## Arabidopsis thaliana Mitogen-activated protein kinase 8 (MPK8)

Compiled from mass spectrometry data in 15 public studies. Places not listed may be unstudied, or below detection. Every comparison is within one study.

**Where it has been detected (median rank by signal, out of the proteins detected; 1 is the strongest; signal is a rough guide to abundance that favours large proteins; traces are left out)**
  root | #2100 of 6600 (5 studies, 610 to 4800)
  shoot | #2400 of 5000 (2 studies, 1500 to 3300)
  mature pollen | #2400 of 3700 (1 study)
  seedling | #3800 of 6100 (5 studies, 3300 to 4300)
  whole plant | #4500 of 7600 (2 studies, 3300 to 5600)

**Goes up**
  Arabidopsis thaliana suspension cell cultures | phosphite vs phosphate-starved | 1.9x (n=4)
  Arabidopsis thaliana plants | nitrogen starvation vs control with nitrogen, in atg5 knockout | 5x (n=4)

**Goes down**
  shoots of Arabidopsis thaliana seedlings | 48 h phosphate resupply vs continued phosphate starvation | 1.8x (n=4)
  Arabidopsis thaliana plants | carbon starvation vs control with carbon, in atg5 knockout | 2.2x (n=4)

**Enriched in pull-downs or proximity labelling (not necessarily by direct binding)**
  click-enriched newly synthesized proteins from Arabidopsis thaliana seedlings | AHA-labelled click enrichment vs no-AHA control | 2.5x (n=4)
  streptavidin pull-downs from biotin-treated rhm1-1 mutant seedlings expressing TurboID-YFP-LTI6b vs streptavidin pull-downs from biotin-treated rhm1-1 mutant seedlings without TurboID construct | TurboID-YFP-LTI6b pull-down vs untagged rhm1-1 background | 4.6x (n=3)